# Homo sapiens MARS methionyl-tRNA synthetase

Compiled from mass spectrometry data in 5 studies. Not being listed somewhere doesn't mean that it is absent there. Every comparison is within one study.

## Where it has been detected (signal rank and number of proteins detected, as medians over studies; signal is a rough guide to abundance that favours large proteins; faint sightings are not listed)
* NALM-6 cells | no. 460 of 8100 (1 study)
* brain microvascular endothelial cells | no. 440 of 4400 (2 studies, 370 to 500)
* ReN-derived astrocytes | no. 1100 of 2300 (1 study)

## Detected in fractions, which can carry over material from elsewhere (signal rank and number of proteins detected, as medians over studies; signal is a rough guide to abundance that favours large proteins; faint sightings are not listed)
* brain microvascular endothelial cells, extracellular vesicles | no. 530 of 2900 (1 study)

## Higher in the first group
* day 59 duct-like organoids vs day 13 pancreatic progenitors, in pancreatic cells differentiated in vitro from human embryonic stem cell line HUES8: 1.3-fold (n=3)